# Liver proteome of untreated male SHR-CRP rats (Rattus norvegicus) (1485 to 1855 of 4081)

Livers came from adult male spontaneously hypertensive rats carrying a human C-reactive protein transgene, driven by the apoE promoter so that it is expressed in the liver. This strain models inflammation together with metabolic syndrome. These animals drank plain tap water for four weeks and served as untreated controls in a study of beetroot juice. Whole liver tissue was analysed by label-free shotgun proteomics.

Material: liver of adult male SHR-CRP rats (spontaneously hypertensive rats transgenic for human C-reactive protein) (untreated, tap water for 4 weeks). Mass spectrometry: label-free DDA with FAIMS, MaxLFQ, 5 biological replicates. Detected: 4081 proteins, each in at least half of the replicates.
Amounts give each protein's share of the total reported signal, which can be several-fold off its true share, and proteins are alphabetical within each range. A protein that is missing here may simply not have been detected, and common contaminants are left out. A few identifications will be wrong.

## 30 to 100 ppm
• A0A0G2K1N9
• A0A0G2K6E7
• Abca8a [D3ZCF8]
• Abcc6 [O88269]
• Abcd1 [D3ZHR2]
• Abhd11 [D3ZXK4]
• Acin1 [E9PST5]
• Acot4 [D3ZIQ1]
• Acsl4 [O35547]
• Acsm3 [Q6SKG1]
• Adh4 [Q64563]
• Adprs [B0K017]
• Afg3l2 [F1LN92]
• Agk [D3Z9L0]
• Agmo [A0JPQ8]
• Agt [P01015]
• Ahcyl2 [D3ZWL6]
• Aimp1 [Q4G079]
• Akap17a [F1MAF2]
• Akr1c15 [D3ZF77]
• Akr1e2 [Q5U1Y4]
• Alcam [O35112]
• Aldh1a1 [P51647]
• Alg5 [Q4QQS6]
• Ambp [Q64240]
• Ampd2 [Q02356]
• Ank1 [D3Z9Z0]
• Ano10 [D3ZF54]
• Ap1s1 [B5DFI3]
• Apex1 [P43138]
• Apoa4 [P02651]
• Arfgap2 [Q3MID3]
• Arhgap1 [D4A6C5]
• Arl14ep [Q5FVK8]
• Arpc1a [Q99PD4]
• Ascc3 [F1LPQ2]
• Asph [A0A0G2K2B5]
• Atp13a1 [G3V7I3]
• Atp1b3 [Q63377]
• Atp6v1c1 [Q5FVI6]
• Atp6v1g1 [B2GUV5]
• Bckdk [Q00972]
• Bid [Q9JLT6]
• Bola1 [Q06C60]
• Bpnt1 [Q9Z1N4]
• Bri3bp [Q5U3Z5]
• Capn1 [P97571]
• Capn2 [Q07009]
• Cask [Q62915]
• Ccdc22 [P86182]
• Cdh2 [Q9Z1Y3]
• Cdk18/Cdk17 [O35832]
• Cdk5rap3 [Q9JLH7]
• Ces2c [O70631]
• Ces2h [Q32Q55]
• Chchd4 [Q5BJN5]
• Chmp5 [Q4QQV8]
• Chordc1 [D4A4T9]
• Cisd3 [D3ZV37]
• Ckb [P07335]
• Clic1 [Q6MG61]
• Clpx [Q5U2U0]
• Cltb [P08082]
• Clu [P05371]
• Clybl [Q5I0K3]
• Cnn3 [P37397]
• Coasy [Q5XIA5]
• Col18a1 [F1LR02]
• Cops2 [P61203]
• Cops5 [F7EUU4]
• Cops7a [F1MAA2]
• Cops8 [Q6P4Z9]
• Coq3 [Q63159]
• Cotl1 [B0BNA5]
• Csde1 [P18395]
• Csnk2a1 [P19139]
• Ctsz [Q9R1T3]
• Cul2 [A0A0G2K761]
• Cul4a [B2RYJ3]
• Cybc1 [Q6AYA6]
• Cyp2c12 [P11510]
• Cyp2j3 [P51590]
• Cyp3a1 [P04800]
• Cyp4f4 [P51869]
• Cyp8b1 [G3V8J2]
• Czib [Q498R7]
• D2hgdh [P84850]
• Ddrgk1 [D3ZAS9]
• Ddx6 [D3ZD73]
• Dhrs7 [D4A0T8]
• Dhx9 [D4A9D6]
• Diaph1 [F1M775]
• Dnajc11 [B1WBY5]
• Dnm1l [O35303]
• Dnph1 [O35820]
• Dpm1 [D4A8N1]
• Dsp [F1LMV6]
• Dynll2 [Q78P75]
• Ebp [Q9JJ46]
• Edf1 [P69736]
• Eefsec [B5DEJ5]
• Eif2a [D3ZUV3]
• Eif3j [A0JPM9]
• Eif3k [A0A0G2JU77]
• Eif3m [D3ZAZ0]
• Eif4a3 [Q3B8Q2]
• Eif4b [Q5RKG9]
• Elovl5 [Q920L7]
• Emc2 [B0BNG0]
• Emc3 [Q5U2V8]
• Emc8 [Q5FVL2]
• Enoph1 [Q5PPH0]
• Enpep [P50123]
• ENSRNOG00000065855 [A0A0G2JW41]
• ENSRNOG00000066431 [M0RDZ5]
• Erap1 [Q9JJ22]
• F11r [Q9JHY1]
• F12 [D3ZTE0]
• F2 [P18292]
• F7FA68
• Fads2 [Q9Z122]
• Fam136a [B0BN94]
• Fam162a [Q4QQV3]
• Fermt2 [A0A0G2JWC7]
• Flot2 [Q9Z2S9]
• Fmo5 [Q8K4C0]
• Frrs1 [D4A8Z3]
• Fyco1 [D3Z9D2]
• G3bp2 [Q6AY21]
• Galt [P43424]
• Gart [G3V918]
• Gas2 [G3V857]
• Gbp2 [Q63663]
• Gbp7 [D3ZV82]
• Get3 [G3V9T7]
• Gfer [Q63042]
• Ggcx [O88496]
• Gmppa [Q5XIC1]
• Gmppb [D4A746]
• Gne [O35826]
• Gng5 [P63219]
• Golga4 [Q5U4E6]
• Golga5 [Q3ZU82]
• Gpd2 [P35571]
• Gphn [Q03555]
• Grb2 [P62994]
• Gsn [Q68FP1]
• Gstm4 [Q5BK56]
• Habp2 [Q6L711]
• Hexa [Q641X3]
• Hmbs [P19356]
• Hnrnpa0 [F1M3H8]
• Hnrnpr [Q566E4]
• Hp1bp3 [Q6P747]
• Hspb1 [P42930]
• Iars1 [F1LS86]
• Idh3g [P41565]
• Idi1 [O35760]
• Ighm [F1LPW0]
• Impa1 [P97697]
• Ints7 [D4ADS6]
• Ipo5 [D4A781]
• Isoc2b [M0RAK2]
• Itgb6 [Q6AYF4]
• Itih2 [D3ZFH5]
• Itsn1 [Q9WVE9]
• Kank2 [D3ZD05]
• Kras [P08644]
• Ktn1 [D4A4Z9]
• Lars1 [Q5PPJ6]
• Lgmn [Q9R0J8]
• Lipc [P07867]
• Lmf2 [A1L1J9]
• LOC501282 [M0R3V4]
• Lonp2 [Q3MIB4]
• Lsm12 [D4A8G0]
• Lsm3 [D4A7U6]
• Lum [P51886]
• Map1 [P01048]
• Map2k1 [Q01986]
• Mapk9 [P49186]
• Mapre1 [Q66HR2]
• Mbl1 [P19999]
• Mbnl1 [A0A0G2JX72]
• Mcts1 [Q4G009]
• Mdp1 [D4A4U3]
• Memo1 [Q4QQR9]
• Mesd [Q5U2R7]
• Metap2 [P38062]
• Mia2 [A0A0G2K2J9]
• Mia3 [A0A0G2JVM2]
• Mpdu1 [D3Z865]
• Mrc1 [D3ZD31]
• Mrpl12 [D3ZXF9]
• Mrpl39 [M0R6J0]
• Mrps2 [D3ZY44]
• Mt-nd1 [P03889]
• Mt-nd2 [P11662]
• Mtdh [Q9Z1W6]
• Mtx1 [A0A0G2JU49]
• Mvk [P17256]
• Myo1c [Q63355]
• Naa15 [D3ZD89]
• Naga [Q66H12]
• Nap1l4 [Q5U2Z3]
• Ndufaf3 [O08776]
• Ndufb1 [P0DN35]
• Ndufb6 [D3ZZ21]
• Ndufb9 [B2RYW3]
• Ndufc2 [Q5PQZ9]
• Nmt1 [Q8K1Q0]
• Nob1 [Q6VEU1]
• Nono [Q5FVM4]
• Nop56 [Q4KLK7]
• Nop58 [Q9QZ86]
• Nploc4 [Q9ES54]
• Nsf [Q9QUL6]
• Nt5c2 [D3ZMY7]
• Nubp1 [Q5I0L4]
• Nubp2 [Q68FS1]
• Nucb1 [Q63083]
• Nucks1 [Q9EPJ0]
• Nudc [Q63525]
• Nup98 [P49793]
• Ociad1 [Q5XIG4]
• Osbp [D4A9D8]
• Pabpc4 [G3V9N0]
• Pabpn1 [G3V7Z8]
• Pacsin2 [Q9QY17]
• Pafah1b1 [P63004]
• Pcif1 [D4A417]
• Pcyox1 [Q99ML5]
• Pdcd5 [D4ADF5]
• Pdk2 [Q64536]
• Pdlim5 [Q62920]
• Pdxdc1 [G3V6B0]
• Pex16 [A0A0G2JWT6]
• Pf4 [P06765]
• Pfdn2 [B0BN18]
• Pfkl [P30835]
• Pgm3 [D3ZFX4]
• Phyhd1 [Q5BJP9]
• Phykpl [B0BNC4]
• Pik3r1 [Q63787]
• Plpbp [D3ZCA0]
• Pm20d1 [F1M0Q9]
• Ppm1b [P35815]
• Ppp1ca [P62138]
• Ppp1cb [P62142]
• Ppp6r3 [F1MAH5]
• Preb [Q9WTV0]
• Prelp [Q9EQP5]
• Prkaa2 [Q09137]
• Prkar1a [P09456]
• Prodh [F1MAR6]
• Prpf8 [G3V6H2]
• Prpsap2 [O08618]
• Psmb5 [P28075]
• Psmd9 [Q9WTV5]
• Psmf1 [Q5XIU5]
• Ptgr3 [D4A264]
• Ptpn11 [P41499]
• Ptpn23 [O88902]
• Purb [Q68A21]
• Pxn [Q66H76]
• Q642A4, UPF0598 protein C8orf82 homolog
• Rab8a [P35280]
• Rab9a [Q99P75]
• Rai14 [Q5U312]
• Ralgapa2 [P86411]
• Ranbp1 [D4A2G9]
• Rbbp7 [Q71UF4]
• Rbm8a [Q27W01]
• Rcc1 [B1H227]
• Rer1 [Q498C8]
• Rnf123 [D3ZXK7]
• Rnpep [O09175]
• Rock1 [Q63644]
• Rras [D3Z8L7]
• RT1-A2 [Q6MGB8]
• Rtraf [Q6QI16]
• Rundc1 [F1LVT5]
• Rusf1 [Q499P8]
• Samhd1 [D3Z898]
• Sbds [Q5RK30]
• Sco1 [G3V985]
• Scrn3 [A0A0G2K189]
• Sdf2l1 [D4A9Y0]
• Sdhc [Q641Z9]
• Sdhd [Q6PCT8]
• Sdsl [A0A6N3IN21]
• Sec16b [Q75N33]
• Sec23ip [G3V8Q8]
• Sec24c [B5DEG8]
• Selenot [Q1H5H1]
• Sephs1 [D3ZFY0]
• Septin2 [Q91Y81]
• Serbp1 [Q6AXS5]
• Serping1 [Q6P734]
• Serpinh1 [P29457]
• Sfxn5 [Q8CFD0]
• Sgpl1 [Q8CHN6]
• Sgta [O70593]
• Sh3bgrl [B5DFD8]
• Sirt3 [C6ZII9]
• Skic8 [Q4V7A0]
• Slc39a14 [D3ZZM0]
• Slco1a1 [P46720]
• Slirp [D4A4W6]
• Smc1a [Q9Z1M9]
• Snf8 [Q5RK19]
• Snrnp70 [B2RZ74]
• Snrpd2 [B5DES0]
• Snu13 [P55770]
• Snx5 [B1H267]
• Soat2 [Q7TQM4]
• Sptbn2 [Q9QWN8]
• Srm [Q99MI5]
• Srp14 [B2RYW7]
• Srp68 [B2RYI2]
• Srpra [Q3KRC3]
• Srr [Q76EQ0]
• Ssbp1 [P28042]
• St6gal1 [P13721]
• St8sia3 [G3V8D0]
• Stat2 [Q5XI26]
• Stbd1 [Q5FVN1]
• Steap3 [Q5RKL5]
• Sub1 [Q63396]
• Sult1c2 [Q9WUW8]
• Tapbp [Q99JC6]
• Tbcb [Q1RP74]
• Tdo2 [P21643]
• Thnsl2 [Q5M7T9]
• Thop1 [P24155]
• Thrsp [P04143]
• Thumpd1 [A0A0G2JZB6]
• Timm10 [P62074]
• Timm9 [Q9WV97]
• Tm7sf2 [Q5BK21]
• Tm9sf2 [Q66HG5]
• Tm9sf3 [D3ZUD8]
• Tmbim6 [P55062]
• Tmed2 [Q63524]
• Tmem109 [Q6AYQ4]
• Tmem30a [Q6AY41]
• Tmem33 [Q9Z142]
• Tollip [A2RUW1]
• Tom1 [Q5XI21]
• Tomm20 [Q62760]
• Tor1aip2 [Q6P752]
• Tpp2 [Q64560]
• Tpr [F1MA98]
• Trim25 [D4A9N5]
• Ttc36 [Q66H45]
• Tymp [Q5FVR2]
• U2af2 [F2Z3T9]
• Uba5 [Q5M7A4]
• Ube2i [P63281]
• Ube2m [D3ZNQ6]
• Ube4a [Q6P7A2]
• Uchl3 [Q91Y78]
• Ufsp2 [Q5XIB4]
• Upf1 [A0A0U1RS25]
• Vamp7 [Q9JHW5]
• Vcpip1 [Q8CF97]
• Vps52 [O55166]
• Vwa8 [A0A0G2K3W1]
• Wdr43 [G3V920]
• Zc3h6 [F1LTU5]
• Zmpste24 [D4A5K6]